**Mouse left atrium compared with left ventricle [1-235 of 1648]**

Free walls of the left atrium and left ventricle were taken from the same mouse hearts and measured by label-free mass spectrometry. The atria are thin-walled chambers that fill the ventricles and secrete natriuretic peptides, while the ventricles are thick, highly oxidative pumping muscle.

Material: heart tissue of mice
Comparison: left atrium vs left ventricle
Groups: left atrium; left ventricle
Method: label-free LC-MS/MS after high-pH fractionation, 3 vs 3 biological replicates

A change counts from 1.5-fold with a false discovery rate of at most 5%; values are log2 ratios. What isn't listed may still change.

Of 4799 proteins tested, 840 were higher and 808 lower in “left atrium” than in “left ventricle”.

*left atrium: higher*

| symbol | description | log2 ratio |
| --- | --- | --- |
| Mybphl | Myosin-binding protein H-like | +12.9 |
| Ccn2 | CCN family member 2 | +9.9 |
| Lgals3 | lectin, galactose binding, soluble 3 | +7.8 |
| Myl4 | myosin, light polypeptide 4 | +7.3 |
| Npr3 | Atrial natriuretic peptide receptor 3 | +6.9 |
| Aldh3a1 | Aldehyde dehydrogenase, dimeric NADP-preferring | +6.9 |
| Myl7 | Myosin regulatory light chain 2, atrial isoform | +6.4 |
| Pam | Peptidyl-glycine alpha-amidating monooxygenase | +6.2 |
| Ndnf | Protein NDNF | +6.0 |
| Nppa | Natriuretic peptides A | +5.8 |
| Pdk3 | [Pyruvate dehydrogenase (acetyl-transferring)] kinase isozyme 3, mitochondrial | +5.4 |
| Stard10 | START domain-containing protein 10 | +5.4 |
| Dpp4 | Dipeptidyl peptidase 4 | +5.4 |
| Tbc1d1 | TBC1 domain family member 1 | +5.0 |
| Tmed7 | transmembrane emp24 protein transport domain containing 7 | +4.7 |
| Ppl | periplakin | +4.7 |
| Synpo2l | Synaptopodin 2-like protein | +4.6 |
| Abi3bp | ABI gene family, member 3 (NESH) binding protein | +4.4 |
| Cpe | Carboxypeptidase E | +4.2 |
| Ca3 | Carbonic anhydrase 3 | +4.2 |
| Aldh1a2 | Retinal dehydrogenase 2 | +4.1 |
| Sbk2 | Serine/threonine-protein kinase SBK2 | +3.9 |
| Phex | Phosphate-regulating neutral endopeptidase PHEX | +3.9 |
| Cab39l | Calcium-binding protein 39-like | +3.9 |
| Eif3m | Eukaryotic translation initiation factor 3 subunit M | +3.8 |
| Pick1 | protein interacting with C kinase 1 | +3.8 |
| Gltp | Glycolipid transfer protein | +3.8 |
| Mt3 | Metallothionein-3 | +3.7 |
| Cyp2d22 | cytochrome P450, family 2, subfamily d, polypeptide 22 | +3.7 |
| Evpl | Envoplakin | +3.6 |
| Myl1 | Myosin light chain 1/3, skeletal muscle isoform | +3.5 |
| Ap1g1 | adaptor protein complex AP-1, gamma 1 subunit | +3.5 |
| Maoa | Amine oxidase [flavin-containing] A | +3.5 |
| Tmem43 | Transmembrane protein 43 | +3.5 |
| Col14a1 | collagen, type XIV, alpha 1 | +3.3 |
| Ablim2 | actin-binding LIM protein 2 | +3.3 |
| Atp2a1 | Sarcoplasmic/endoplasmic reticulum calcium ATPase 1 | +3.2 |
| Rabgap1l | Rab GTPase-activating protein 1-like | +3.2 |
| Aldh18a1 | Delta-1-pyrroline-5-carboxylate synthase | +3.2 |
| Atp6v0d1 | V-type proton ATPase subunit d 1 | +3.1 |
| Fam114a1 | Protein Noxp20 | +3.0 |
| Igfbp5 | Insulin-like growth factor-binding protein 5 | +3.0 |
| Ces2g | carboxylesterase 2G | +2.9 |
| Psd3 | PH and SEC7 domain-containing protein 3 | +2.9 |
| Basp1 | Brain acid soluble protein 1 | +2.9 |
| Abat | 4-aminobutyrate aminotransferase, mitochondrial | +2.8 |
| Rps6ka5 | Ribosomal protein S6 kinase alpha-5 | +2.8 |
| Ptgis | Prostacyclin synthase | +2.8 |
| Golim4 | Golgi integral membrane protein 4 | +2.8 |
| Gstt2 | Glutathione S-transferase theta-2 | +2.7 |
| Tm9sf4 | Transmembrane 9 superfamily member 4 | +2.7 |
| Prmt1 | Protein arginine N-methyltransferase 1 | +2.7 |
| Efhd2 | EF hand domain containing 2 | +2.7 |
| Arf4 | ADP-ribosylation factor 4 | +2.7 |
| Arfgef1 | Brefeldin A-inhibited guanine nucleotide-exchange protein 1 | +2.7 |
| Mup10 | major urinary protein 10 | +2.7 |
| Snap91 | synaptosomal-associated protein 91 | +2.6 |
| Nherf1 | Na(+)/H(+) exchange regulatory cofactor NHE-RF1 | +2.6 |
| Cds2 | Phosphatidate cytidylyltransferase 2 | +2.6 |
| Akr1b8 | Aldose reductase-related protein 2 | +2.6 |
| Synm | Synemin | +2.6 |
| Stt3a | Dolichyl-diphosphooligosaccharide--protein glycosyltransferase subunit STT3A | +2.5 |
| Rhag | Ammonium transporter Rh type A | +2.5 |
| Agpat5 | 1-acyl-sn-glycerol-3-phosphate acyltransferase epsilon | +2.5 |
| Pcolce | Procollagen C-endopeptidase enhancer 1 | +2.5 |
| Scn7a | Sodium channel protein type 7 subunit alpha | +2.5 |
| Rbp1 | Retinol-binding protein 1 | +2.5 |
| Gpc4 | Glypican-4 | +2.5 |
| Hmgn1 | Non-histone chromosomal protein HMG-14 | +2.5 |
| Prkag1 | 5'-AMP-activated protein kinase subunit gamma-1 | +2.5 |
| Gnao1 | Guanine nucleotide-binding protein G(o) subunit alpha | +2.4 |
| Inmt | Indolethylamine N-methyltransferase | +2.4 |
| Col6a6 | Collagen alpha-6(VI) chain | +2.4 |
| Gna11 | Guanine nucleotide-binding protein subunit alpha-11 | +2.4 |
| Nt5e | 5'-nucleotidase | +2.4 |
| Ociad2 | OCIA domain-containing protein 2 | +2.4 |
| Slc4a1 | Band 3 anion transport protein | +2.4 |
| Ptgfrn | Prostaglandin F2 receptor negative regulator | +2.4 |
| Maged1 | Melanoma-associated antigen D1 | +2.4 |
| Rpn2 | Dolichyl-diphosphooligosaccharide--protein glycosyltransferase subunit 2 | +2.3 |
| Fbln5 | Fibulin-5 | +2.3 |
| Col15a1 | Collagen alpha-1(XV) chain | +2.3 |
| Psmd12 | 26S proteasome non-ATPase regulatory subunit 12 | +2.3 |
| Kcnj5 | G protein-activated inward rectifier potassium channel 4 | +2.3 |
| Adipoq | Adiponectin | +2.3 |
| Aldh1b1 | Aldehyde dehydrogenase X, mitochondrial | +2.3 |
| Naga | Alpha-N-acetylgalactosaminidase | +2.3 |
| Zfpl1 | Zinc finger protein-like 1 | +2.3 |
| Corin | Atrial natriuretic peptide-converting enzyme | +2.3 |
| Cemip2 | Cell surface hyaluronidase | +2.3 |

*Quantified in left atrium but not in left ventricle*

| symbol | name | replicates detected |
| --- | --- | --- |
| Cilp2 | Cartilage intermediate layer protein 2 | 3/3 |
| Ppp1r1b | Protein phosphatase 1 regulatory subunit 1B | 3/3 |
| Dkk3 | Dickkopf-related protein 3 | 3/3 |
| Ak9 | Adenylate kinase 9 | 3/3 |
| Podn | Podocan | 3/3 |
| Gpm6a | Neuronal membrane glycoprotein M6-a | 3/3 |
| Sort1 | Sortilin | 3/3 |
| Tmed3 | Transmembrane emp24 domain-containing protein 3 | 3/3 |
| Adamtsl2 | ADAMTS-like protein 2 | 3/3 |
| Rbbp6 | E3 ubiquitin-protein ligase RBBP6 | 3/3 |
| Msln | mesothelin | 3/3 |
| Lgals7 | lectin, galactose binding, soluble 7 | 3/3 |
| Slit3 | Slit homolog 3 protein | 3/3 |
| Clic3 | Chloride intracellular channel protein 3 | 3/3 |
| Maged2 | melanoma antigen, family D, 2 | 3/3 |
| Anxa9 | Annexin A9 | 3/3 |
| Upk3b | uroplakin 3B | 3/3 |
| Pgghg | Protein-glucosylgalactosylhydroxylysine glucosidase | 3/3 |
| Fxyd1 | Phospholemman | 3/3 |
| Pkhd1l1 | polycystic kidney and hepatic disease 1-like 1 | 3/3 |
| Cyp2s1 | Cytochrome P450 2S1 | 3/3 |
| Xpnpep2 | Xaa-Pro aminopeptidase 2 | 3/3 |
| Efemp2 | epidermal growth factor-containing fibulin-like extracellular matrix protein 2 | 3/3 |
| Rab3b | Ras-related protein Rab-3B | 3/3 |
| Nup37 | Nucleoporin Nup37 | 3/3 |
| Golm1 | Golgi membrane protein 1 | 3/3 |
| Tmem163 | Transmembrane protein 163 | 3/3 |
| Crtap | Cartilage-associated protein | 3/3 |
| Fntb | Protein farnesyltransferase subunit beta | 3/3 |
| Gnai3 | Guanine nucleotide-binding protein G(i) subunit alpha-3 | 3/3 |
| Dynlt3 | Dynein light chain Tctex-type 3 | 3/3 |
| Camk1d | Calcium/calmodulin-dependent protein kinase type 1D | 3/3 |
| Cyria | CYFIP-related Rac1 interactor A | 3/3 |
| Dpysl5 | Dihydropyrimidinase-related protein 5 | 3/3 |
| Atp6v0a2 | V-type proton ATPase 116 kDa subunit a 2 | 3/3 |
| Tmed1 | Transmembrane emp24 domain-containing protein 1 | 3/3 |
| Aif1l | Allograft inflammatory factor 1-like | 3/3 |
| Anxa8 | Annexin A8 | 3/3 |
| Sltm | SAFB-like transcription modulator | 3/3 |
| Rab4b | Ras-related protein Rab-4B | 3/3 |
| Plekha5 | pleckstrin homology domain containing, family A member 5 | 3/3 |
| Rab4a | Ras-related protein Rab-4A | 3/3 |
| Cul9 | Cullin-9 | 3/3 |
| Hpgd | 15-hydroxyprostaglandin dehydrogenase [NAD(+)] | 3/3 |
| Trappc12 | Trafficking protein particle complex subunit 12 | 3/3 |
| Gas1 | Growth arrest-specific protein 1 | 3/3 |
| Emc6 | ER membrane protein complex subunit 6 | 3/3 |
| Ptk7 | Inactive tyrosine-protein kinase 7 | 3/3 |
| Ttc39b | Tetratricopeptide repeat protein 39B | 3/3 |
| Gja5 | Gap junction alpha-5 protein | 3/3 |
| Ppp4r2 | protein phosphatase 4, regulatory subunit 2 | 3/3 |
| Cgnl1 | Cingulin-like protein 1 | 3/3 |
| Dnmt1 | DNA (cytosine-5)-methyltransferase 1 | 3/3 |
| Smoc1 | SPARC related modular calcium binding 1 | 3/3 |
| Cpsf3 | Cleavage and polyadenylation specificity factor subunit 3 | 3/3 |
| Smc2 | Structural maintenance of chromosomes protein 2 | 3/3 |

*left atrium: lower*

| gene | description | log2 ratio |
| --- | --- | --- |
| Myl2 | Myosin regulatory light chain 2, ventricular/cardiac muscle isoform | -6.2 |
| Ogdhl | oxoglutarate dehydrogenase-like | -4.9 |
| Smyd2 | N-lysine methyltransferase SMYD2 | -4.3 |
| Plin5 | Perilipin-5 | -4.3 |
| C1qbp | complement component 1, q subcomponent binding protein | -4.2 |
| Shmt1 | Serine hydroxymethyltransferase, cytosolic | -4.0 |
| Fbp2 | Fructose-1,6-bisphosphatase isozyme 2 | -3.8 |
| Gsto1 | Glutathione S-transferase omega-1 | -3.5 |
| Myl3 | Myosin light chain 3 | -3.4 |
| Tesc | Calcineurin B homologous protein 3 | -3.4 |
| Myot | Myotilin | -3.3 |
| Ivns1abp | Influenza virus NS1A-binding protein homolog | -3.3 |
| Acta2/Actg2 | Actin, aortic smooth muscle | -3.3 |
| Bdh1 | D-beta-hydroxybutyrate dehydrogenase, mitochondrial | -3.1 |
| Rpl3l | Large ribosomal subunit protein uL3-like | -3.1 |
| Prxl2b | Prostamide/prostaglandin F synthase | -2.9 |
| Phyhd1 | phytanoyl-CoA dioxygenase domain containing 1 | -2.8 |
| Tfam | Transcription factor A, mitochondrial | -2.8 |
| Gpt | Alanine aminotransferase 1 | -2.8 |
| Tagln | Transgelin | -2.6 |
| Cox6a2 | Cytochrome c oxidase subunit 6A2, mitochondrial | -2.6 |
| Ehhadh | Peroxisomal bifunctional enzyme | -2.5 |
| Mapt | Microtubule-associated protein tau | -2.5 |
| Cox6a1 | Cytochrome c oxidase subunit 6A1, mitochondrial | -2.5 |
| Lactb | Serine beta-lactamase-like protein LACTB, mitochondrial | -2.5 |
| Uqcc3 | Ubiquinol-cytochrome-c reductase complex assembly factor 3 | -2.5 |
| Timm8a1 | Mitochondrial import inner membrane translocase subunit Tim8 A | -2.4 |
| Dhrs4 | Dehydrogenase/reductase SDR family member 4 | -2.4 |
| Mrpl51 | Large ribosomal subunit protein mL51 | -2.4 |
| Homer2 | Homer protein homolog 2 | -2.4 |
| Acsf2 | Medium-chain acyl-CoA ligase ACSF2, mitochondrial | -2.4 |
| Ak4 | Adenylate kinase 4, mitochondrial | -2.4 |
| Pyurf | Protein preY, mitochondrial | -2.3 |
| Plin2 | Perilipin-2 | -2.3 |
| Cavin4 | Caveolae-associated protein 4 | -2.3 |
| Ech1 | Delta(3,5)-Delta(2,4)-dienoyl-CoA isomerase, mitochondrial | -2.3 |
| Mrpl27 | Large ribosomal subunit protein bL27m | -2.3 |
| Cisd3 | CDGSH iron-sulfur domain-containing protein 3, mitochondrial | -2.3 |
| Sod2 | Superoxide dismutase [Mn], mitochondrial | -2.3 |
| Hspb6 | Heat shock protein beta-6 | -2.2 |
| Prune2 | Protein prune homolog 2 | -2.2 |
| Cnn1 | Calponin-1 | -2.2 |
| Usp13 | Ubiquitin carboxyl-terminal hydrolase 13 | -2.2 |
| Mettl3 | methyltransferase like 3 | -2.2 |
| Atp5mj | ATP synthase F(0) complex subunit j, mitochondrial | -2.2 |
| Ppif | Peptidyl-prolyl cis-trans isomerase F, mitochondrial | -2.2 |
| Tacc2 | transforming, acidic coiled-coil containing protein 2 | -2.2 |
| Triap1 | TP53-regulated inhibitor of apoptosis 1 | -2.1 |
| Gng12 | Guanine nucleotide-binding protein G(I)/G(S)/G(O) subunit gamma-12 | -2.1 |
| Cox17 | Cytochrome c oxidase copper chaperone | -2.1 |
| Bphl | Serine hydrolase BPHL | -2.0 |
| Hadh | Hydroxyacyl-coenzyme A dehydrogenase, mitochondrial | -2.0 |
| Mrpl35 | Large ribosomal subunit protein bL35m | -2.0 |
| Nqo1 | NAD(P)H dehydrogenase [quinone] 1 | -2.0 |
| Chchd5 | Coiled-coil-helix-coiled-coil-helix domain-containing protein 5 | -2.0 |
| Tubb2a | Tubulin beta-2A chain | -2.0 |
| Fdx1 | Adrenodoxin, mitochondrial | -2.0 |
| Txnrd2 | thioredoxin reductase 2 | -2.0 |
| Afg3l1 | Mitochondrial inner membrane m-AAA protease component AFG3L1 | -2.0 |
| Ucp3 | Putative mitochondrial transporter UCP3 | -1.9 |
| Iba57 | Iron-sulfur cluster assembly factor IBA57, mitochondrial | -1.9 |
| Plin3 | Perilipin-3 | -1.9 |
| Coq6 | Ubiquinone biosynthesis monooxygenase COQ6, mitochondrial | -1.9 |
| Tha1 | threonine aldolase 1 | -1.9 |
| Auh | AU RNA binding protein/enoyl-coenzyme A hydratase | -1.9 |
| Cpt2 | Carnitine O-palmitoyltransferase 2, mitochondrial | -1.9 |
| Ugp2 | UTP--glucose-1-phosphate uridylyltransferase | -1.9 |
| Abcc9 | ATP-binding cassette sub-family C member 9 | -1.9 |
| Eci2 | Enoyl-CoA delta isomerase 2 | -1.9 |
| Bnip3 | BCL2/adenovirus E1B 19 kDa protein-interacting protein 3 | -1.9 |
| Ldhd | Probable D-lactate dehydrogenase, mitochondrial | -1.9 |
| Hscb | HscB iron-sulfur cluster co-chaperone homolog (E. coli) | -1.8 |
| Hadha | Trifunctional enzyme subunit alpha, mitochondrial | -1.8 |
| Hdhd5 | Haloacid dehalogenase-like hydrolase domain-containing 5 | -1.8 |
| Dab2ip | Disabled homolog 2-interacting protein | -1.8 |
| Atp5me | ATP synthase F(0) complex subunit e, mitochondrial | -1.8 |
| Adprhl1 | Inactive ADP-ribosyltransferase ARH2 | -1.8 |
| Sirt5 | NAD-dependent protein deacylase sirtuin-5, mitochondrial | -1.8 |
| Rpl37a | Large ribosomal subunit protein eL43 | -1.8 |
| Acot13 | Acyl-coenzyme A thioesterase 13 | -1.8 |
| Lmcd1 | LIM and cysteine-rich domains protein 1 | -1.8 |
| Tst | Thiosulfate sulfurtransferase | -1.8 |
| Cycs | Cytochrome c, somatic | -1.8 |
| Lyrm7 | Complex III assembly factor LYRM7 | -1.8 |
| Nudt5 | ADP-sugar pyrophosphatase | -1.8 |
| Suclg1 | Succinate--CoA ligase [ADP/GDP-forming] subunit alpha, mitochondrial | -1.8 |
| Acot2 | Acyl-coenzyme A thioesterase 2, mitochondrial | -1.8 |
| Rps15 | Small ribosomal subunit protein uS19 | -1.8 |
| Acot1 | Acyl-coenzyme A thioesterase 1 | -1.8 |

Atrial markers (Mybphl, Myl4, Myl7, Nppa, its clearance receptor Npr3) are higher in the atrium, while ventricular light chains Myl2 and Myl3 and lipid-oxidation proteins such as Plin5 are higher in the ventricle, matching the ventricle's greater mitochondrial content. Mesothelin and galectin-7 were detected only in the atrium, probably from the epicardial lining, which makes up a larger share of a thin atrial wall.